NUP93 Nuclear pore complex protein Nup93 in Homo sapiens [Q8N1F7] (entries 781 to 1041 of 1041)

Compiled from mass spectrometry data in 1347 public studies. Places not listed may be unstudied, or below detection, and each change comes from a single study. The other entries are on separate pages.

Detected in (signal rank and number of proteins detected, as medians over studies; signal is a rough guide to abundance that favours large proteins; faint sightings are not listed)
• left atrium | #2800 of 5300 (1 study)
• blood | #2200 of 3400 (1 study)
• soleus muscle | #2600 of 4700 (2 studies, 1800 to 3400)
• kidney organoids | #2500 of 4200 (1 study)
• right atrial appendage | #2500 of 3900 (1 study)
• femoral artery | #2400 of 3600 (1 study)
• myocardium | #3100 of 6000 (1 study)
• frontal cortex | #2900 of 5100 (2 studies, 2300 to 3500)
• pancreatic cancer cell lines | #2400 of 3500 (1 study)
• aortic valve | #2600 of 3800 (1 study)

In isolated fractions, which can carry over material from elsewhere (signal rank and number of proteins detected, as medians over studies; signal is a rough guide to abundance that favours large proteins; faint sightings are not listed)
• coronary artery endothelial cells, nucleus | #25 of 1200 (1 study)
• HEK293 cells, chromatin | #110 of 4500 (1 study)
• PC-3 cells, membranes | #120 of 4600 (1 study)
• SHEP21N cells, membranes | #100 of 3200 (1 study)
• RPE1 cells, chromatin | #170 of 4600 (1 study)
• Huh7 cells, nucleus | #190 of 4200 (1 study)
• foreskin fibroblasts, nucleus | #200 of 4500 (1 study)
• fetal cortex cerebroids, insoluble extracellular matrix fraction | #150 of 2500 (1 study)
• ARH-77 cells, cell surface | #150 of 2500 (1 study)
• KBM-7 cells, chromatin | #180 of 3200 (1 study)
• K562 cells, NP-40-soluble fraction | #230 of 5400 (1 study)
• fibroblasts, nucleus | #260 of 6600 (1 study)
• fibroblasts, nucleus (Homo sapiens with Murine respirovirus) | #260 of 6600 (1 study)
• U2OS cells, chromatin | #210 of 3600 (2 studies, 35 to 390)
• HCT116 cells, nucleus | #200 of 3100 (4 studies, 130 to 520)
• HEK293F cells, nucleus | #270 of 5100 (1 study)
• IMR-90 cells, insoluble fraction | #340 of 7300 (1 study)
• iPSC-derived cardiac fibroblast matrix, decellularized extracellular matrix | #310 of 5700 (1 study)
• HEK293 cells, Sarkosyl-soluble fraction | #240 of 3300 (1 study)
• naive pluripotent stem cells, chromatin | #310 of 5600 (1 study)
• PNT2 cells, membranes | #270 of 3000 (1 study)
• HEK293T cells, microsomes | #390 of 6400 (1 study)
• HEK293T cells, REEP5-positive ER membrane vesicles | #300 of 3700 (1 study)
• KOPN-8 cells, cell surface | #230 of 2100 (1 study)
• RS4;11 cells, cell surface | #270 of 2600 (1 study)
• BEL-1 cells, cell surface | #260 of 2300 (1 study)
• HEK293T cells, gel filtration complex fractions | #220 of 1500 (1 study)
• L363 cells, cell surface | #310 of 3000 (1 study)
• HEK293 cells, polysome fractions 9-10 | #310 of 2900 (1 study)
• U2OS cells, nucleus | #280 of 2300 (2 studies, 140 to 410)
• RPMI 8226 cells, cell surface | #310 of 2900 (2 studies, 280 to 340)
• pancreatic cancer cell lines, nucleus | #330 of 2800 (1 study)
• N/TERT keratinocytes, cell surface | #350 of 2800 (1 study)
• HEK293 cells, polysome fractions 11-20 | #330 of 2300 (1 study)
• EBV B lymphoblastoid cells, cell surface | #360 of 2700 (1 study)
• NCI-H358 cells in decellularized lung scaffold, extracellular matrix extract (Homo sapiens with Rattus norvegicus) | #380 of 3000 (1 study)
• BV-173 cells, cell surface | #350 of 2500 (1 study)
• kidney organoids, cellular fraction | #450 of 4100 (1 study)
• U2OS cells, microtubule-enriched residue | #380 of 2800 (1 study)
• Caco-2 cells, membranes | #390 of 2600 (1 study)
• Huh7 cells, cytoplasm | #580 of 5700 (1 study)
• HEK293T cells, lysosomes | #410 of 2700 (1 study)
• glioblastoma cells, mitochondria-associated membranes | #680 of 7500 (1 study)
• HEK293 cells, mitochondria | #680 of 6900 (3 studies, 640 to 1300)
• HL-60 cells, nucleus | #330 of 1600 (2 studies, 290 to 370)
• SK-BR-3 cells, membranes | #420 of 2500 (1 study)
• MDA-MB-231 cells, nucleus | #580 of 4600 (1 study)
• AMO-1 cells, cell surface | #470 of 3000 (2 studies, 240 to 700)
• SU-DHL-5 cells, chromatin | #510 of 3400 (1 study)
• keratinocytes, integrin adhesion complexes | #340 of 1500 (1 study)
• iPSC-derived cortical neurons, insoluble fraction | #510 of 3200 (1 study)
• A549 cells, late endosomes (Homo sapiens with Influenza A virus) | #780 of 7200 (1 study)
• SEM cells, cell surface | #450 of 2400 (1 study)
• HEK293 cells, soluble fraction | #630 of 4300 (1 study)
• TOM-1 cells, cell surface | #460 of 2300 (1 study)
• SH-SY5Y cells, extracellular neuromelanin-like granules | #420 of 1900 (1 study)
• metastatic melanoma tissue, extracellular vesicles | #780 of 6000 (1 study)
• REH cells, cell surface | #480 of 2300 (1 study)
• Jurkat cells, extracellular vesicles | #650 of 4100 (2 studies, 360 to 930)
• HEK293 cells, exported nanoparticle-condensate complexes | #520 of 2500 (1 study)
• HEK293 cells, nucleoplasm | #600 of 3400 (1 study)
• SUP-B15 cells, cell surface | #510 of 2300 (1 study)
• A549 cells, nucleus | #410 of 1500 (1 study)
• K562 cells, lysosomal insoluble fraction | #630 of 3600 (1 study)
• T128 cells, cell surface | #560 of 2800 (1 study)
• A549 cells, early endosomes (Homo sapiens with Influenza A virus) | #920 of 7400 (1 study)
• rhabdomyosarcoma cells, membranes | #740 of 4500 (1 study)
• P493-6 cells, membranes | #600 of 2700 (1 study)
• BEAS-2B cells, nucleus | #700 of 3600 (1 study)
• kidney organoids, extracellular matrix | #710 of 3500 (1 study)
• NCCIT cells, membranes | #700 of 3400 (1 study)
• fibroblasts, cytosol (Homo sapiens with Murine respirovirus) | #940 of 5900 (1 study)
• KE-37 cells, centrosomes | #680 of 3000 (1 study)
• HEK293T cells, FUS droplets | #610 of 2400 (1 study)
• H1299 cells, nuclear inclusions | #730 of 3300 (1 study)
• MDA-MB-231 cells, membranes | #840 of 4300 (1 study)
• AC16 cells, extracellular vesicles | #580 of 2000 (1 study)
• Ewing sarcoma xenograft tumors, plasma membrane (Homo sapiens with Mus musculus) | #550 of 1800 (1 study)
• fibroblasts, cytosol | #1000 of 6100 (1 study)
• MOLM-13 cells, mitochondria | #610 of 2100 (1 study)
• engineered vascular tissue, ECM-enriched extract (guanidine) | #1200 of 7800 (1 study)
• HEK293T cells, extracellular vesicles | #620 of 2100 (1 study)
• fibroblasts, organelles | #1100 of 6700 (1 study)
• fibroblasts, organelles (Homo sapiens with Murine respirovirus) | #1100 of 6700 (1 study)
• neuroblastoma xenograft, plasma membrane | #930 of 4500 (1 study)
• 16HBE14o- cells, microvesicles | #870 of 3800 (1 study)
• IMR-5 cells, plasma membrane | #980 of 4500 (1 study)
• K562 cells, lysosomes | #920 of 3700 (1 study)
• pancreatic cancer cell lines, culture medium | #970 of 4100 (1 study)
• BLaER1 cells, chromatin | #1100 of 4800 (1 study)
• lung cancer cell lines, culture medium | #1000 of 4100 (1 study)
• NGP cells, plasma membrane | #1200 of 5500 (1 study)
• LNCaP cells, extracellular vesicles | #990 of 3800 (1 study)
• HCT116 cells, cytoplasm | #910 of 3200 (1 study)
• virions (Zaire ebolavirus with Homo sapiens) | #930 of 3300 (1 study)
• HEK293F cells, microsomes | #970 of 3500 (1 study)
• colorectal cancer cell lines, culture medium | #1100 of 4100 (1 study)
• HEK293F cells, cytoplasm | #1300 of 5700 (1 study)
• NB-EBC1 cells, plasma membrane | #1300 of 5000 (1 study)
• cancer-associated fibroblasts, culture medium | #1200 of 4100 (1 study)
• LAPC-4 cells, extracellular vesicles | #1400 of 5600 (1 study)
• cerebral cortex, microvessels | #1400 of 6100 (1 study)
• IMR-90 cells, soluble fraction | #1500 of 7100 (1 study)

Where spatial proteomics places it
• nucleus | NCI-H727 cells, U2OS cells, liver, HEK293 cells, SGBS adipocytes, SGBS preadipocytes, THP-1 cells, HCT116 cells

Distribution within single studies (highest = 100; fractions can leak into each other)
• induced pluripotent stem cells 100, neural progenitor cells 29, cortical neurons 16
• Kupffer cells 100, liver sinusoidal endothelial cells 51, hepatic stellate cells 37, hepatocytes 22
• RKO cells 100, induced pluripotent stem cells 80, HT-29 cells 47
• KOPN-8 cells cell surface 100, RS4;11 cells cell surface 94, BEL-1 cells cell surface 83, EBV B lymphoblastoid cells cell surface 69, down to SUP-B15 cells cell surface 46
• HL-60 cells 100, NB4 cells 75, KG-1 cells 69, SET-2 cells 66, down to MM6 cells 37
• KYSE-270 cells 100, SU.86.86 cells 82, TT cells 54, COR-L24 cells 44
• embryonic stem cells 100, 2102Ep cells 93, foreskin fibroblasts 25
• HFE cells 100, MKN cells 46, NUGC cells 46
• induced pluripotent stem cells 100, iPSC-derived endothelial cells 39, HUVEC 36
• fractions of trophectoderm stem cells: whole 100, nanovesicles 55, extracellular vesicles 21
• NCI-H1975 cells 100, NCI-H2030 cells 99, K562 cells 98, SK-MEL-147 cells 96, down to MCF7 cells 48
• Panc 10.05 cells 100, MIA PaCa-2 cells 84, SW1990 cells 81, AsPC-1 cells 58, down to PANC-1 cells 46
• fractions of neural stem cells: nucleus 100, whole 64, cytosol 50
• MCF-12F cells mitochondria 100, MDA-MB-231 cells mitochondria 33, T47D cells mitochondria 2

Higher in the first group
• bone marrow (immature) reticulocytes vs circulating reticulocytes, in human bone marrow reticulocytes vs human circulating reticulocytes isolated from peripheral blood: 1.9-fold (n=4)
• colorectal adenocarcinoma vs matched benign colonic mucosa, in colorectal adenocarcinoma tissue of colorectal cancer patients vs colonic mucosa of colorectal cancer patients: 1.7-fold (n=15)
• active eosinophilic esophagitis vs controls without active disease, in esophageal biopsies from people: 1.5-fold (n=15)
• narciclasine (24 h) vs DMSO, in human HMC3 microglial cells: 1.6-fold (n=3)
• iPSC 201B7 vs parental dermal fibroblasts, in human induced pluripotent stem cells 201B7 vs human dermal fibroblasts HDF1388 in culture: 2.7-fold (n=3)
• JC polyomavirus infection (day 21) vs mock infection, in small extracellular vesicles from the supernatant of human iPSC-derived astrocytes: 2-fold (n=4)
• JC polyomavirus infection (day 28) vs mock infection, in small extracellular vesicles from the supernatant of human iPSC-derived astrocytes: 1.6-fold (n=4)
• pro-fibrotic conditions (no bFGF, higher seeding density) vs control (bFGF), in decellularized extracellular matrix deposited by iPSC-derived cardiac fibroblasts: 2.4-fold (n=3)
• hepatocellular carcinoma tumor vs adjacent non-tumor tissue, in liver tissue from patients with hepatocellular carcinoma: 2.2-fold (n=124)
• pancreatoblastoma vs normal, in formalin-fixed paraffin-embedded pancreas tissue from people: 1.6-fold (n=9)
• pancreatic ductal adenocarcinoma vs normal, in formalin-fixed paraffin-embedded pancreas tissue from people: 1.7-fold (n=9)
• 2 days after wounding vs 1 day after wounding, in full-thickness skin biopsies from leg wounds of healthy older adults: 1.4-fold (n=14)
• PRDX6 knockout vs wild type, in human SNU475 hepatocarcinoma cells: 1.6-fold (n=4)
• MVA infection (12 h) vs mock-infected (12 h), in PMA-differentiated human THP-1 macrophages: 1.4-fold (n=2)
• MVA infection with cytosine arabinoside (12 h) vs mock-infected (12 h), in PMA-differentiated human THP-1 macrophages: 1.4-fold (n=2)

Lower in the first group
• 6-thioguanine vs untreated, in parental cells, in human A375 melanoma cells: 3-fold (n=3, technical repeats)
• vemurafenib (24 h) vs untreated, in human A375 melanoma cells: 1.5-fold (n=3)
• 24 h after induction vs uninduced, both DMSO vehicle, in chromatin fraction of human BLaER1 cells: 1.5-fold (n=3)
• day 43 vs day 0 of differentiation, in human cerebral organoids derived from stem cells: 1.5-fold (n=4)
• day 70 vs day 0 of differentiation, in human cerebral organoids derived from stem cells: 1.8-fold (n=4)
• day 120 vs day 0 of differentiation, in human cerebral organoids derived from stem cells: 1.9-fold (n=4)
• cortical organoids (IDMA medium) vs undifferentiated iPSCs, in 10-week cortical organoids differentiated from human induced pluripotent stem cells vs human induced pluripotent stem cells (UCLiOO017-A-1 line): 2.2-fold (n=3)
• cortical organoids (BrainPhys medium) vs undifferentiated iPSCs, in 10-week cortical organoids differentiated from human induced pluripotent stem cells vs human induced pluripotent stem cells (UCLiOO017-A-1 line): 2.3-fold (n=3)
• 90 days of differentiation vs undifferentiated stem cells, in human neocortex-derived neuroepithelial stem cell cultures: 1.6-fold (n=3)
• 120 days of differentiation vs undifferentiated stem cells, in human neocortex-derived neuroepithelial stem cell cultures: 1.6-fold (n=2)
• YRDC knockdown vs control knockdown, both in high threonine medium, in human GSC456 glioblastoma stem cells: 1.4-fold (n=4)
• NUP58 hypomorphic mutant clones vs empty vector control, both early passage, in human HAP1 cells: 1.4-fold (n=3)
• doxycycline induction of GFP-TDP-43 wild type vs uninduced, in human HEK-293 cells with a doxycycline-inducible GFP-TDP-43 wild type transgene: 1.9-fold (n=4)
• day 12 of HC3X differentiation vs day 0 undifferentiated, in human induced pluripotent stem cells undergoing hepatogenic differentiation: 3.5-fold (n=4)
• day 20 of HC3X differentiation vs day 0 undifferentiated, in human induced pluripotent stem cells undergoing hepatogenic differentiation: 2.8-fold (n=4)
• 25 µM mitragynine (24 h) vs DMSO vehicle, in human HT-29 colorectal adenocarcinoma cells: 1.6-fold (n=5)
• ionizing radiation-induced senescence vs proliferating cells, in human hTERT RPE-1 retinal pigment epithelial cells: 1.9-fold (n=4)
• induced hepatocytes vs iPSCs, both control, in induced hepatocytes differentiated from human iPSCs in culture vs human induced pluripotent stem cells: 1.8-fold (n=5)
• Ngn2-induced neurons (18 days) vs hiPSCs, in human hiPSC-derived Ngn2-induced neurons vs human hiPSCs: 2.1-fold (n=2)
• day 1 vs day 0 of neuronal differentiation, in H9 human embryonic stem cells differentiating into induced neurons by NGN2 induction: 1.3-fold (n=2)
• day 2 vs day 0 of neuronal differentiation, in H9 human embryonic stem cells differentiating into induced neurons by NGN2 induction: 1.5-fold (n=2)
• day 4 vs day 0 of neuronal differentiation, in H9 human embryonic stem cells differentiating into induced neurons by NGN2 induction: 1.8-fold (n=2)
• day 6 vs day 0 of neuronal differentiation, in H9 human embryonic stem cells differentiating into induced neurons by NGN2 induction: 1.6-fold (n=2); this study has 3 more such comparisons
• 9 days of differentiation vs undifferentiated iPSCs, in human iPSC-derived NGN2-induced glial-free excitatory neurons (igNeurons) differentiated from iPSCs: 2.4-fold (n=3)
• day 15 vs day 9 of differentiation, in human iPSC-derived NGN2-induced glial-free excitatory neurons (igNeurons) differentiated from iPSCs: 1.6-fold (n=3)
• day 40 neurons vs undifferentiated iPSCs, in human iPSC-derived NGN2-induced glial-free excitatory neurons (igNeurons) differentiated from iPSCs: 5.3-fold (n=3)
• day 14 of neuronal induction vs undifferentiated iPSCs, in human iPSC-derived cells carrying doxycycline-inducible NGN2, cultured feeder-free: 1.5-fold (n=3)
• day 60 vs day 5 of maturation, wild type, in human iPSC-derived cardiomyocytes: 2.3-fold (n=3)
• day 60 vs day 5 of maturation, cTnC D65A mutant, in human iPSC-derived cardiomyocytes: 3.1-fold (n=3)
• iPSC-derived endothelial cells (day 21) vs undifferentiated iPSCs, in human iPSC-derived endothelial cells vs human induced pluripotent stem cells: 2.4-fold (n=3)
• day 10 of neuronal differentiation vs undifferentiated iPSCs, in human KOLF2.1J iPSCs differentiated into neurons in culture: 1.6-fold (n=5)
• day 14 of neuronal differentiation vs undifferentiated iPSCs, in human KOLF2.1J iPSCs differentiated into neurons in culture: 1.8-fold (n=5)
• day 21 of neuronal differentiation vs undifferentiated iPSCs, in human KOLF2.1J iPSCs differentiated into neurons in culture: 1.9-fold (n=5)
• day 28 of neuronal differentiation vs undifferentiated iPSCs, in human KOLF2.1J iPSCs differentiated into neurons in culture: 2.3-fold (n=5)
• day 11 of differentiation vs day 0 iPSCs, in human Ff-I01 iPSCs differentiated into hepatocyte-like cells in 2D culture: 1.4-fold (n=3)
• day 13 of differentiation vs day 0 iPSCs, in human Ff-I01 iPSCs differentiated into hepatocyte-like cells in 2D culture: 1.7-fold (n=3)
• day 17 of differentiation vs day 0 iPSCs, in human Ff-I01 iPSCs differentiated into hepatocyte-like cells in 2D culture: 1.7-fold (n=2)
• day 21 of differentiation vs day 0 iPSCs, in human Ff-I01 iPSCs differentiated into hepatocyte-like cells in 2D culture: 2.3-fold (n=3)
• MYLIP knockdown vs non-targeting control, in lysosomes isolated by Lyso-IP from human K562 CRISPRi cells (total lysosomal extract): 1.4-fold (n=3)
• palbociclib (7 days) vs DMSO, in serum-containing medium, in human MDA-MB-231 breast cancer cells: 1.5-fold (n=2)
• formalin-fixed paraffin-embedded vs fresh frozen preservation, in WHO grade I meningioma tumour tissue from patients: 1.7-fold (n=8)
• 100 nM crenolanib vs DMSO control, in extracellular vesicles secreted by human MOLM-14 acute myeloid leukemia cells: 1.3-fold (n=3)
• IGF1 supplementation vs none, day 8 of differentiation, in primary human myotubes differentiated in culture from skeletal muscle myoblasts in serum-free medium: 1.5-fold (n=4)
• IGF1 supplementation vs none, day 10 of differentiation, in primary human myotubes differentiated in culture from skeletal muscle myoblasts in serum-free medium: 1.5-fold (n=4)
• neural progenitor cells vs pluripotent stem cells, in neural progenitor cells differentiated from human induced pluripotent stem cells vs human induced pluripotent stem cells: 3.5-fold (n=6)
• CREB knockdown vs control, in human neuroblastoma cells: 1.9-fold (n=3)
• wheldone (1 µM, 24 h) vs DMSO, in human OV231 ovarian cancer cells: 1.5-fold (n=3)
• day 8 vs day 0 of neuronal induction, 2D culture, in human ReNcell neural stem cells differentiated into neurons: 1.5-fold (n=2)
• day 18 vs day 0 of neuronal induction, 2D culture, in human ReNcell neural stem cells differentiated into neurons: 1.7-fold (n=2)
• ST8Sia2 siRNA silencing vs transfection reagent alone, both infected with T. cruzi, in human SH-SY5Y neuroblastoma cells infected with Trypanosoma cruzi: 1.5-fold (n=3)
• synovial sarcoma vs undifferentiated pleomorphic sarcoma, in formalin-fixed paraffin-embedded soft tissue sarcoma tumours from patients: 1.7-fold (n=8)
• Sertoli cell only syndrome vs obstructive azoospermia with normal spermatogenesis, in formalin-fixed paraffin-embedded testis biopsies from men with azoospermia: 1.7-fold (n=9)
• aging vs control, in human WI-38 fibroblast cells: 1.6-fold

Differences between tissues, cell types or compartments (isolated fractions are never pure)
• embryonal carcinoma cells vs foreskin fibroblasts, in Homo sapiens: 3.7-fold higher (n=3)
• primary adipocytes vs stromal vascular fraction, in Homo sapiens: 1.9-fold lower (n=7)
• nucleus vs cytosol, resting cells, in Homo sapiens CD4+ T cells: 5.1-fold higher (n=3)
• isolated cerebral vessels vs bulk cortical tissue, in cortical brain tissue of healthy adult humans: 9-fold higher (n=4)
• nucleus vs cytoplasm in mock-infected cells, in Homo sapiens cultured cells: 15-fold higher (n=4)
• cultured fibroblasts vs cultured keratinocytes, in Homo sapiens: 2.2-fold lower (n=5)
• embryonic stem cells vs foreskin fibroblasts, in Homo sapiens: 3.9-fold higher (n=3)
• epithelium overlying fibroblastic foci vs IPF alveoli, in laser-capture microdissected formalin-fixed lung tissue from humans: 2.3-fold higher (n=11)
• fibroblasts vs iPSCs, in Homo sapiens: 1.4-fold lower (n=3)
• foreskin fibroblasts vs H9 embryonic stem cells, in Homo sapiens: 1.5-fold lower (n=3)
• foreskin fibroblasts vs HS980 embryonic stem cells, in Homo sapiens: 1.4-fold lower (n=3)
• nuclear vs cytoplasmic fraction, mock-infected, in Homo sapiens foreskin fibroblasts: 17-fold higher (n=3)
• nuclear fraction vs cytoplasmic fraction, in Homo sapiens HEK293F cells: 7.3-fold higher (n=4)
• HT-29 cells vs iPSCs, in Homo sapiens: 1.7-fold lower (n=3)
• Huh-7 Lunet hepatoma cells vs HEK293 cells, in Homo sapiens: 1.6-fold lower (n=4)
• HUVECs vs iPSCs, in Homo sapiens: 2.8-fold lower (n=3)
• neurites vs somata, wild-type ZNF804A, in Homo sapiens iPSC-derived cortical neurons: 2.2-fold lower (n=5)
• 100,000 g pellet vs 10,000 g pellet, in extracellular vesicles from conditioned medium of human Jurkat cells: 1.7-fold lower (n=3)
• liver sinusoidal endothelial cells vs hepatocytes, in Homo sapiens: 2.3-fold higher (n=3)
• MCF-7 vs HEK293 cells, in Homo sapiens: 2-fold lower (n=3)
• nucleus vs whole cell input, in human neural stem cells: 1.6-fold higher (n=4)
• nucleus vs cytosol, in human neural stem cells: 2-fold higher (n=4)
• stroma vs tumor epithelium, in Homo sapiens: 1.6-fold lower (n=15)
• PC3 vs 22RV1 cells, both vehicle controls in full medium, in Homo sapiens: 2.4-fold higher (n=2)
• small extracellular vesicles vs cell lysate, in human SW480 colorectal cancer cells: quantified only in SW480 lysate (n=3)
• small membrane-bound remnants vs cell lysate, in human SW480 colorectal cancer cells: 3-fold lower (n=3)
• extracellular vesicles vs whole cell lysate, in Homo sapiens trophectoderm stem cells: 4.1-fold lower (n=6)

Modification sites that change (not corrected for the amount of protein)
• K370 ubiquitination (GlyGly-Lys) (Q8N1F7): SARS-CoV-2 infection (24 h) vs mock, in human A549-ACE2 cells: 2-fold higher (n=4)
• S438 phosphorylation (Q8N1F7): 30 min anti-IgM stimulation vs unstimulated, both with DMSO solvent, in human BL-2 Burkitt lymphoma cells: 1.4-fold higher (n=2)
• S52 phosphorylation (Q8N1F7): hypoxia and glucose deprivation vs normoxia and glucose-replete, in human 5637 bladder cancer cells: 2.4-fold higher (n=3)
• S52 phosphorylation (Q8N1F7): DYRK1B-SFB overexpression (doxycycline, 36 h) vs DYRK1B control line, in human RPE1 epithelial cells: 2.6-fold higher (n=2)
• S52 phosphorylation (Q8N1F7): LB-100 (4 µM, 12 h) vs untreated, in human SW-480 colorectal adenocarcinoma cells: 2.6-fold higher (n=4)
• S669 phosphorylation (Q8N1F7): 10% serum (10 min) vs untreated, in human MIA PaCa-2 cells: 11-fold lower (n=4)
• S72 phosphorylation (Q8N1F7): 30 min anti-IgM stimulation vs unstimulated, both with DMSO solvent, in human BL-2 Burkitt lymphoma cells: 1.6-fold higher (n=2)
• S72 phosphorylation (Q8N1F7): okadaic acid vs untreated, in human retinal pigment epithelial cells: 1.9-fold higher (n=3)
• S72 phosphorylation (Q8N1F7): DYRK1A(WT)-SFB overexpression vs parental, in human RPE-1 retinal pigment epithelial cells: 1.8-fold lower (n=4)
• S72 phosphorylation (Q8N1F7): kinase-dead DYRK1A(K188R)-SFB vs wild-type DYRK1A-SFB overexpression, in human RPE-1 retinal pigment epithelial cells: 1.5-fold higher (n=4)
• S75 phosphorylation (Q8N1F7): 30 min anti-IgM stimulation vs unstimulated, both with DMSO solvent, in human BL-2 Burkitt lymphoma cells: 1.5-fold higher (n=2)
• S75 phosphorylation (Q8N1F7): okadaic acid vs untreated, in human retinal pigment epithelial cells: 1.5-fold higher (n=3)
• S75 phosphorylation (Q8N1F7): DYRK1A(WT)-SFB overexpression vs parental, in human RPE-1 retinal pigment epithelial cells: 1.5-fold lower (n=4)
• S75 phosphorylation (Q8N1F7): kinase-dead DYRK1A(K188R)-SFB vs wild-type DYRK1A-SFB overexpression, in human RPE-1 retinal pigment epithelial cells: 1.6-fold higher (n=4)
• S767 phosphorylation (Q8N1F7): 10% serum (10 min) vs untreated, in human HaCaT cells: 1.5-fold lower (n=4)
• S767 phosphorylation (Q8N1F7): calcium ionophore-derived EVs (30 min) vs PBS, in human HMEC-1 microvascular endothelial cells: 1.8-fold lower (n=3)
• S767 phosphorylation (Q8N1F7): activation for 6 h vs unstimulated, in human Jurkat T cells: 3.8-fold higher (n=3)
• S767 phosphorylation (Q8N1F7): z-VAD-FMK added to carfilzomib vs carfilzomib alone, in human MM.1S multiple myeloma cells: 1.9-fold lower (n=3)
• S767 phosphorylation (Q8N1F7): cisplatin for 24 h vs untreated, V5 control cells, in human OVCAR5 ovarian cancer cells: 17-fold higher (n=4)
• S767 phosphorylation (Q8N1F7): USP7 inhibitor (2 h) vs untreated, in human retinal pigment epithelial cells: 1.3-fold lower (n=3)
• S767 phosphorylation (Q8N1F7): USP7 inhibitor (4 h) vs untreated, in human retinal pigment epithelial cells: 1.4-fold lower (n=2)
• S767 phosphorylation (Q8N1F7): DYRK1A(WT)-SFB overexpression vs parental, in human RPE-1 retinal pigment epithelial cells: 1.3-fold lower (n=4)
• S770 phosphorylation (Q8N1F7): vvDD-IL2 vaccinia virus infection vs mock, in human PANC-1 pancreatic carcinoma cells: 3.3-fold higher (n=4)
• S771 phosphorylation (Q8N1F7): vvDD-IL2 vaccinia virus infection vs mock, in human PANC-1 pancreatic carcinoma cells: 1.4-fold higher (n=4)
• S772 phosphorylation (Q8N1F7): DYRK1B-SFB overexpression (doxycycline, 36 h) vs DYRK1B control line, in human RPE1 epithelial cells: 1.4-fold lower (n=2)
• S80 phosphorylation (Q8N1F7): 30 min anti-IgM stimulation vs unstimulated, both with DMSO solvent, in human BL-2 Burkitt lymphoma cells: 3-fold higher (n=2)
• S80 phosphorylation (Q8N1F7): 10% serum (10 min) vs untreated, in human cardiac myocytes (HCM) in culture: 25-fold higher (n=4)
• S80 phosphorylation (Q8N1F7): 10% serum (10 min) vs untreated, in human DLD-1 cells: 110-fold higher (n=4)
• S80 phosphorylation (Q8N1F7): 10% serum (10 min) vs untreated, in human HaCaT cells: 20-fold higher (n=4)
• S80 phosphorylation (Q8N1F7): 10% serum (10 min) vs untreated, in human ML-1 cells: 3.7-fold higher (n=4)
• S80 phosphorylation (Q8N1F7): SCF (30 min) vs untreated, in human skin-derived mast cells cultured from skin: quantified only in SCF 30 min (n=3)
• S80 phosphorylation (Q8N1F7): SCF (30 min) vs untreated, in human skin-derived mast cells cultured from foreskin tissue: quantified only in SCF 30 min (n=3)
• S82 phosphorylation (Q8N1F7): 30 min anti-IgM stimulation vs unstimulated, both with DMSO solvent, in human BL-2 Burkitt lymphoma cells: 2.2-fold higher (n=2)
• T236 phosphorylation (Q8N1F7): 30 min anti-IgM stimulation vs unstimulated, both with DMSO solvent, in human BL-2 Burkitt lymphoma cells: 1.7-fold higher (n=2)
• T51 phosphorylation (Q8N1F7): okadaic acid vs untreated, in human retinal pigment epithelial cells: 1.9-fold higher (n=3)
• T51 phosphorylation (Q8N1F7): DYRK1B-SFB overexpression (doxycycline, 36 h) vs DYRK1B control line, in human RPE1 epithelial cells: 1.3-fold lower (n=2)
• T766 phosphorylation (Q8N1F7): DYRK1A(WT)-SFB overexpression vs parental, in human RPE-1 retinal pigment epithelial cells: 1.6-fold lower (n=4)
• T766 phosphorylation (Q8N1F7): kinase-dead DYRK1A(K188R)-SFB vs wild-type DYRK1A-SFB overexpression, in human RPE-1 retinal pigment epithelial cells: 1.4-fold higher (n=4)